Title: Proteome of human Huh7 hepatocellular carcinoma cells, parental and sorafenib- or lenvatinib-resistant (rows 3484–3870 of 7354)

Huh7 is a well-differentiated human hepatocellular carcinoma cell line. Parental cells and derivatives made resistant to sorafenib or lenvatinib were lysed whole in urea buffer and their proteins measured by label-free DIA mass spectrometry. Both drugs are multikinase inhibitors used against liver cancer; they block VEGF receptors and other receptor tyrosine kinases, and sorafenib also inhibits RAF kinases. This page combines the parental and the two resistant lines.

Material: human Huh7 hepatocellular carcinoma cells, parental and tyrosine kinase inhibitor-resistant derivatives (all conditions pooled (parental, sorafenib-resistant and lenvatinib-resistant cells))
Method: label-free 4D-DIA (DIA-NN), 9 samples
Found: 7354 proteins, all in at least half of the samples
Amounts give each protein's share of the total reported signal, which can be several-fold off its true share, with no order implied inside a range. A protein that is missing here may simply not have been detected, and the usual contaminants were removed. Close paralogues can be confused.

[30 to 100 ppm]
4-aminobutyrate aminotransferase, mitochondrial (ABAT); Phospholipid-transporting ATPase ABCA1 (ABCA1); ATP-binding cassette sub-family B member 6 (ABCB6); Multidrug resistance-associated protein 1 (ABCC1); ATP-binding cassette sub-family C member 10 (ABCC10); ATP-binding cassette sub-family C member 4 (ABCC4); ATP-binding cassette sub-family C member 5 (ABCC5); 1-acylglycerol-3-phosphate O-acyltransferase ABHD5 (ABHD5); Long-chain-fatty-acid--CoA ligase 5 (ACSL5); Acyl-coenzyme A synthetase ACSM2B, mitochondrial (ACSM2B); A disintegrin and metalloproteinase with thrombospondin motifs 12 (ADAMTS12).
Uncharacterized aarF domain-containing protein kinase 5 (ADCK5); AFG1-like ATPase (AFG1L); Type-1 angiotensin II receptor-associated protein (AGTRAP); Adenylate kinase isoenzyme 1 (AK1); Dol-P-Man:Man(5)GlcNAc(2)-PP-Dol alpha-1,3-mannosyltransferase (ALG3); RNA demethylase ALKBH5 (ALKBH5); AMP deaminase 2 (AMPD2); Rabankyrin-5 (ANKFY1); Ankyrin repeat and LEM domain-containing protein 2 (ANKLE2); Annexin A6 (ANXA6); AP-3 complex subunit mu-1 (AP3M1).
AP-4 complex subunit epsilon-1 (AP4E1); ADP-ribosylation factor GTPase-activating protein 2 (ARFGAP2); Brefeldin A-inhibited guanine nucleotide-exchange protein 1 (ARFGEF1); Arginase-2, mitochondrial (ARG2); AT-rich interactive domain-containing protein 2 (ARID2); Polyamine-transporting ATPase 13A3 (ATP13A3); Ataxin-10 (ATXN10); Aurora kinase B (AURKB); N-acetyllactosaminide beta-1,3-N-acetylglucosaminyltransferase 3 (B3GNT3); Beta-1,4-galactosyltransferase 4 (B4GALT4); Bcl-2-like protein 12 (BCL2L12).
Biogenesis of lysosome-related organelles complex 1 subunit 1 (BLOC1S1); BLOC-1-related complex subunit 8 (BORCS8); Bromodomain-containing protein 3 (BRD3); Peregrin (BRPF1); Butyrophilin subfamily 2 member A1 (BTN2A1); eIF5-mimic protein 1 (BZW2); Calcium-binding protein 39 (CAB39); Guided entry of tail-anchored proteins factor CAMLG (CAMLG); Macrophage-capping protein (CAPG); Caspase-4 (CASP4); E3 SUMO-protein ligase CBX4 (CBX4).
Coiled-coil domain-containing protein 137 (CCDC137); Leucine-rich repeat transmembrane protein CCDC168 (CCDC168); Coiled-coil domain-containing protein 97 (CCDC97); Cyclin-Y-like protein 1 (CCNYL1); Cyclin-dependent kinase 9 (CDK9); Phosphatidate cytidylyltransferase 2 (CDS2); Protein CDV3 homolog (CDV3); Major centromere autoantigen B (CENPB); Centrosomal protein of 170 kDa (CEP170); MICOS complex subunit MIC25 (CHCHD6); Carbohydrate sulfotransferase 13 (CHST13).
Calcium and integrin-binding protein 1 (CIB1); Claudin domain-containing protein 1 (CLDND1); Bis(monoacylglycero)phosphate synthase CLN5 (CLN5); Polyribonucleotide 5'-hydroxyl-kinase Clp1 (CLP1); COX assembly mitochondrial protein homolog (CMC1); Metal transporter CNNM1 (CNNM1); CCR4-NOT transcription complex subunit 3 (CNOT3); Contactin-associated protein 1 (CNTNAP1); Conserved oligomeric Golgi complex subunit 6 (COG6); Conserved oligomeric Golgi complex subunit 7 (COG7); Collagen alpha-1(IV) chain (COL4A1).
Catechol O-methyltransferase domain-containing protein 1 (COMTD1); COP9 signalosome complex subunit 3 (COPS3); cAMP-responsive element modulator (CREM); CTD nuclear envelope phosphatase 1 (CTDNEP1); CTP synthase 2 (CTPS2); Cullin-1 (CUL1); Cullin-3 (CUL3); Cullin-4A (CUL4A); Copper homeostasis protein cutC homolog (CUTC); Pre-mRNA-splicing factor CWC25 homolog (CWC25); Cytoplasmic FMR1-interacting protein 1 (CYFIP1).
Dystroglycan 1 (DAG1); Dynactin subunit 5 (DCTN5); DNA damage-binding protein 2 (DDB2); Probable ATP-dependent RNA helicase DDX28 (DDX28); C-myc promoter-binding protein (DENND4A); Dehydrodolichyl diphosphate synthase complex subunit DHDDS (DHDDS); 2-oxoadipate dehydrogenase complex component E1 (DHTKD1); Pre-mRNA-splicing factor ATP-dependent RNA helicase DHX16 (DHX16); ATP-dependent RNA helicase DHX33 (DHX33); ATP-dependent DNA/RNA helicase DHX36 (DHX36); Distal membrane-arm assembly complex protein 1 (DMAC1).
ATP synthase subunit s, mitochondrial (DMAC2L); Dematin (DMTN); DnaJ homolog subfamily B member 14 (DNAJB14); DnaJ homolog subfamily B member 9 (DNAJB9); DnaJ homolog subfamily C member 15 (DNAJC15); DnaJ homolog subfamily C member 25 (DNAJC25); DnaJ homolog subfamily C member 30, mitochondrial (DNAJC30); Dedicator of cytokinesis protein 1 (DOCK1); Dr1-associated corepressor (DRAP1); D-aminoacyl-tRNA deacylase 1 (DTD1); Dual specificity protein phosphatase 3 (DUSP3).
Cytoplasmic dynein 1 light intermediate chain 2 (DYNC1LI2); EF-hand domain-containing protein D2 (EFHD2); Eukaryotic translation initiation factor 2-alpha kinase 3 (EIF2AK3); Eukaryotic translation initiation factor 3 subunit K (EIF3K); Nucleoside diphosphate phosphatase ENTPD5 (ENTPD5); E1A-binding protein p400 (EP400); Mammalian ependymin-related protein 1 (EPDR1); Ephrin type-A receptor 5 (EPHA5); Ephrin type-B receptor 4 (EPHB4); Bifunctional epoxide hydrolase 2 (EPHX2); Exocyst complex component 8 (EXOC8).
Nuclease EXOG, mitochondrial (EXOG); Exostosin-like 2 (EXTL2); Histone-lysine N-methyltransferase EZH2 (EZH2); Fumarylacetoacetase (FAH); Protein FAM114A2 (FAM114A2); Soluble lamin-associated protein of 75 kDa (FAM169A); Protein FAM210A (FAM210A); Protein FAM234A (FAM234A); Protein FAM91A1 (FAM91A1); FAST kinase domain-containing protein 2, mitochondrial (FASTKD2); Fibrillin-2 (FBN2).
Forkhead box protein K1 (FOXK1); Frizzled-5 (FZD5); Polypeptide N-acetylgalactosaminyltransferase 10 (GALNT10); Polypeptide N-acetylgalactosaminyltransferase 3 (GALNT3); Grancalcin (GCA); GRIP and coiled-coil domain-containing protein 2 (GCC2); Gem-associated protein 4 (GEMIN4); GH3 domain-containing protein (GHDC); Glycosylated lysosomal membrane protein (GLMP); Glutaredoxin-1 (GLRX); N-acetylglucosamine-1-phosphotransferase subunit gamma (GNPTG).
G patch domain-containing protein 1 (GPATCH1); G protein pathway suppressor 2 (GPS2); GRIP1-associated protein 1 (GRIPAP1); General transcription factor IIH subunit 2 (GTF2H2); General transcription factor IIH subunit 5 (GTF2H5); GTP-binding protein 2 (GTPBP2); Glycogenin-1 (GYG1); HEAT repeat-containing protein 5A (HEATR5A); Helicase POLQ-like (HELQ); Hypermethylated in cancer 2 protein (HIC2); Heterogeneous nuclear ribonucleoprotein L-like (HNRNPLL).
Hippocalcin-like protein 1 (HPCAL1); Immunoglobulin-binding protein 1 (IGBP1); Insulin-like growth factor 1 receptor (IGF1R); Insulin-like growth factor-binding protein 3 (IGFBP3); Scaffold protein ILK (ILK); Phosphatidylinositol 3,4,5-trisphosphate 5-phosphatase 2 (INPPL1); Integrator complex subunit 6 (INTS6); Interferon regulatory factor 2-binding protein 2 (IRF2BP2); Iron-sulfur cluster assembly 2 homolog, mitochondrial (ISCA2); Protein jagged-1 (JAG1); Transcription factor JunB (JUNB).
Sickle tail protein homolog (KIAA1217); Kinesin-like protein KIF18A (KIF18A); Kinesin-like protein KIF1C (KIF1C); Kinesin-like protein KIF9 (KIF9); Kinesin-like protein KIFC3 (KIFC3); Kinesin light chain 1 (KLC1); Laminin subunit alpha-5 (LAMA5); Ragulator complex protein LAMTOR5 (LAMTOR5); Neutrophil gelatinase-associated lipocalin (LCN2); Leukocyte receptor cluster member 8 (LENG8); RNA polymerase-associated protein LEO1 (LEO1).
Protein-lysine 6-oxidase (LOX); Leucine-rich repeat and calponin homology domain-containing protein 4 (LRCH4); Low-density lipoprotein receptor-related protein 6 (LRP6); Volume-regulated anion channel subunit LRRC8E (LRRC8E); Leukotriene A-4 hydrolase (LTA4H); Lysosomal-trafficking regulator (LYST); Transcription factor MafG (MAFG); Glycoprotein endo-alpha-1,2-mannosidase (MANEA); Microtubule-associated protein 1S (MAP1S); Dual specificity mitogen-activated protein kinase kinase 2 (MAP2K2); Serine/threonine-protein kinase MARK2 (MARK2).
MARVEL domain-containing protein 2 (MARVELD2); Protein max (MAX); Malignant T-cell-amplified sequence 1 (MCTS1); Calcium uniporter regulatory subunit MCUb, mitochondrial (MCUB); Enoyl-[acyl-carrier-protein] reductase, mitochondrial (MECR); Mediator of RNA polymerase II transcription subunit 1 (MED1); Mediator of RNA polymerase II transcription subunit 14 (MED14); Mediator of RNA polymerase II transcription subunit 16 (MED16); Mediator of RNA polymerase II transcription subunit 20 (MED20); Mediator of RNA polymerase II transcription subunit 22 (MED22); Mediator of RNA polymerase II transcription subunit 4 (MED4).
Protein-L-histidine N-pros-methyltransferase (METTL9); [F-actin]-monooxygenase MICAL3 (MICAL3); E3 ubiquitin-protein ligase makorin-2 (MKRN2); Protein ENL (MLLT1); Matrix metalloproteinase-15 (MMP15); CDK-activating kinase assembly factor MAT1 (MNAT1); M-phase phosphoprotein 6 (MPHOSPH6); Mitochondrial inner membrane protein Mpv17 (MPV17); Metastasis-associated protein MTA3 (MTA3); Mitochondrial amidoxime-reducing component 1 (MTARC1); Mitochondrial fission regulator 1-like (MTFR1L).
Mitochondrial ribosome-associated GTPase 1 (MTG1); Unconventional myosin-XIX (MYO19); SOSS complex subunit B1 (NABP2); Nibrin (NBN); Next to BRCA1 gene 1 protein (NBR1); Condensin complex subunit 2 (NCAPH); Nck-associated protein 1 (NCKAP1); Nuclear receptor coactivator 4 (NCOA4); Protein NDRG3 (NDRG3); Negative elongation factor C/D (NELFCD); Nuclear factor interleukin-3-regulated protein (NFIL3).
Nuclear factor NF-kappa-B p100 subunit (NFKB2); Ephexin-1 (NGEF); Peptide-N(4)-(N-acetyl-beta-glucosaminyl)asparagine amidase (NGLY1); Nucleoside diphosphate kinase 6 (NME6); Nucleolar protein 4-like (NOL4L); Neurogenic locus notch homolog protein 2 (NOTCH2); Nuclear receptor subfamily 2 group F member 6 (NR2F6); Histone-lysine N-methyltransferase NSD3 (NSD3); E3 SUMO-protein ligase NSE2 (NSMCE2); NTF2-related export protein 1 (NXT1); 2'-5'-oligoadenylate synthase 3 (OAS3).
Origin recognition complex subunit 4 (ORC4); Oncostatin-M-specific receptor subunit beta (OSMR); Serine/threonine-protein kinase PAK 4 (PAK4); Protein mono-ADP-ribosyltransferase PARP9 (PARP9); Ethanolamine-phosphate cytidylyltransferase (PCYT2); cGMP-inhibited 3',5'-cyclic phosphodiesterase 3B (PDE3B); [Pyruvate dehydrogenase [acetyl-transferring]]-phosphatase 1, mitochondrial (PDP1); Pyridoxal kinase (PDXK); PDZ domain-containing protein 8 (PDZD8); Prefoldin subunit 5 (PFDN5); Glycerol-3-phosphate phosphatase (PGP).
PHD and RING finger domain-containing protein 1 (PHRF1); Phosphatidylinositol 4-kinase alpha (PI4KA); Progesterone-induced-blocking factor 1 (PIBF1); GPI ethanolamine phosphate transferase 2, catalytic subunit (PIGG); GPI ethanolamine phosphate transferase 3, catalytic subunit (PIGO); PIN2/TERF1-interacting telomerase inhibitor 1 (PINX1); Serine/threonine-protein kinase N2 (PKN2); Group XIIB secretory phospholipase A2-like protein (PLA2G12B); Inactive phospholipase D5 (PLD5); Pleckstrin homology domain-containing family G member 3 (PLEKHG3); Phospholipid phosphatase 1 (PLPP1).
Phospholipid phosphatase 3 (PLPP3); Plexin-D1 (PLXND1); Patatin-like phospholipase domain-containing protein 2 (PNPLA2); GDP-fucose protein O-fucosyltransferase 2 (POFUT2); Protein O-glucosyltransferase 3 (POGLUT3); DNA polymerase beta (POLB); Protein O-linked-mannose beta-1,4-N-acetylglucosaminyltransferase 2 (POMGNT2); Protein O-mannose kinase (POMK); Neurabin-2 (PPP1R9B); Serine/threonine-protein phosphatase 4 regulatory subunit 3A (PPP4R3A); Serine/threonine-protein phosphatase 4 regulatory subunit 3B (PPP4R3B).
Prolyl endopeptidase (PREP); Protein kinase C alpha type (PRKCA); Serine/threonine-protein kinase D1 (PRKD1); Mitochondrial ribonuclease P catalytic subunit (PRORP); 26S proteasome non-ATPase regulatory subunit 9 (PSMD9); Proteasome activator complex subunit 4 (PSME4); Receptor-type tyrosine-protein phosphatase eta (PTPRJ); Pseudouridylate synthase PUS7L (PUS7L); RAB11 family interacting protein 5 (RAB11FIP5); Ras-related protein Rab-7L1 (RAB29); Ras-related protein Rab-3C (RAB3C).
Ras-related protein Rab-4B (RAB4B); Geranylgeranyl transferase type-2 subunit beta (RABGGTB); RalA-binding protein 1 (RALBP1); Putative ribosome-binding factor A, mitochondrial (RBFA); RNA-binding protein 5 (RBM5); RNA-binding protein 6 (RBM6); RNA-binding motif protein, X-linked 2 (RBMX2); RCC1-like G exchanging factor-like protein (RCC1L); Rhomboid-related protein 4 (RHBDD1); Rho-related GTP-binding protein RhoD (RHOD); Rapamycin-insensitive companion of mTOR (RICTOR).
RAD50-interacting protein 1 (RINT1); RecQ-mediated genome instability protein 2 (RMI2); Ribonuclease H1 (RNASEH1); Rho-associated protein kinase 2 (ROCK2); Ribosome production factor 1 (RPF1); Ribonuclease P protein subunit p30 (RPP30); Small ribosomal subunit protein uS14 (RPS29); Mitochondrial mRNA pseudouridine synthase RPUSD3 (RPUSD3); Serine/Arginine-related protein 53 (RSRC1); Rhotekin (RTKN); RUN and FYVE domain-containing protein 1 (RUFY1).
N-terminal kinase-like protein (SCYL1); Septin-10 (SEPTIN10); Sideroflexin-5 (SFXN5); Phosphatidylcholine:ceramide cholinephosphotransferase 2 (SGMS2); Endophilin-B2 (SH3GLB2); SHC-transforming protein 1 (SHC1); Serine hydroxymethyltransferase, cytosolic (SHMT1); Shootin-1 (SHTN1); Sigma non-opioid intracellular receptor 1 (SIGMAR1); Tyrosine-protein phosphatase non-receptor type substrate 1 (SIRPA); SLAIN motif-containing protein 2 (SLAIN2).
Monocarboxylate transporter 1 (SLC16A1); Organic anion transporter 7 (SLC22A9); Equilibrative nucleoside transporter 1 (SLC29A1); Equilibrative nucleoside transporter 3 (SLC29A3); Solute carrier family 35 member B1 (SLC35B1); Adenosine 3'-phospho 5'-phosphosulfate transporter 2 (SLC35B3); Glucose-6-phosphate exchanger SLC37A4 (SLC37A4); Zinc transporter ZIP3 (SLC39A3); Metal cation symporter ZIP8 (SLC39A8); Choline transporter-like protein 1 (SLC44A1); SWI/SNF-related matrix-associated actin-dependent regulator of chromatin subfamily D member 1 (SMARCD1).
Cyclic GMP-AMP phosphodiesterase SMPDL3A (SMPDL3A); SNARE-associated protein Snapin (SNAPIN); Smad nuclear-interacting protein 1 (SNIP1); Sorting nexin-1 (SNX1); Sorting nexin-11 (SNX11); Sorting nexin-17 (SNX17); Nuclear body protein SP140-like protein (SP140L); Spermatogenesis-associated protein 20 (SPATA20); Cytospin-A (SPECC1L); Msx2-interacting protein (SPEN); Protein sprouty homolog 4 (SPRY4).
SRSF protein kinase 2 (SRPK2); Signal transducing adapter molecule 2 (STAM2); Serine/threonine-protein kinase 11-interacting protein (STK11IP); Serine/threonine-protein kinase 26 (STK26); Formylglycine-generating enzyme (SUMF1); Supervillin (SVIL); Synaptogyrin-2 (SYNGR2); Synaptotagmin-7 (SYT7); Synaptotagmin-like protein 4 (SYTL4); Transcription initiation factor TFIID subunit 5 (TAF5); Serine/threonine-protein kinase TAO2 (TAOK2).
Antigen peptide transporter 1 (TAP1); RISC-loading complex subunit TARBP2 (TARBP2); TBC1 domain family member 15 (TBC1D15); TBC1 domain family member 23 (TBC1D23); Tubulin-folding cofactor B (TBCB); Ribosome quality control complex subunit TCF25 (TCF25); Threonine synthase-like 1 (THNSL1); Thimet oligopeptidase (THOP1); tRNA (guanine(6)-N(2))-methyltransferase THUMP3 (THUMPD3); Delta(14)-sterol reductase TM7SF2 (TM7SF2); Translation machinery-associated protein 16 (TMA16).
Complex I assembly factor TMEM126B, mitochondrial (TMEM126B); Transmembrane protein 177 (TMEM177); Mechanosensitive cation channel TMEM63B (TMEM63B); Tumor necrosis factor receptor superfamily member 1A (TNFRSF1A); 182 kDa tankyrase-1-binding protein (TNKS1BP1); Mitochondrial import receptor subunit TOM34 (TOMM34); Mitochondrial import receptor subunit TOM7 homolog (TOMM7); Cellular tumor antigen p53 (TP53); Protein-tyrosine sulfotransferase 1 (TPST1); Translocating chain-associated membrane protein 1 (TRAM1); E3 ubiquitin-protein ligase TRIM33 (TRIM33).
E3 ubiquitin-protein ligase TRIM71 (TRIM71); tRNA (adenine(58)-N(1))-methyltransferase non-catalytic subunit TRM6 (TRMT6); Mitochondrial tRNA-specific 2-thiouridylase 1 (TRMU); Tetraspanin-14 (TSPAN14); Tetratricopeptide repeat protein 17 (TTC17); Terminal uridylyltransferase 4 (TUT4); Thioredoxin, mitochondrial (TXN2); UDP-N-acetylhexosamine pyrophosphorylase-like protein 1 (UAP1L1); Ubiquitin-like modifier-activating enzyme 5 (UBA5); Ubiquitin-conjugating enzyme E2 J2 (UBE2J2); Upstream-binding protein 1 (UBP1).
E3 ubiquitin-protein ligase UBR4 (UBR4); UBX domain-containing protein 1 (UBXN1); Ufm1-specific protease 2 (UFSP2); 2-hydroxyacylsphingosine 1-beta-galactosyltransferase (UGT8); Protein unc-93 homolog B1 (UNC93B1); Uroporphyrinogen decarboxylase (UROD); Upstream stimulatory factor 2 (USF2); Ubiquitin carboxyl-terminal hydrolase 36 (USP36); Vascular endothelial zinc finger 1 (VEZF1); Vezatin (VEZT); Very low-density lipoprotein receptor (VLDLR).
Intermembrane lipid transfer protein VPS13C (VPS13C); WW domain-containing adapter protein with coiled-coil (WAC); Actin nucleation-promoting factor WASL (WASL); Bifunctional 3'-5' exonuclease/ATP-dependent helicase WRN (WRN); Exportin-7 (XPO7); Xyloside xylosyltransferase 1 (XXYLT1); YEATS domain-containing protein 4 (YEATS4); Threonylcarbamoyl-AMP synthase (YRDC); Zinc finger CCCH-type antiviral protein 1-like (ZC3HAV1L); Palmitoyltransferase ZDHHC13 (ZDHHC13); Protrudin (ZFYVE27).
Zinc finger protein 687 (ZNF687); Protein ZNRD2 (ZNRD2).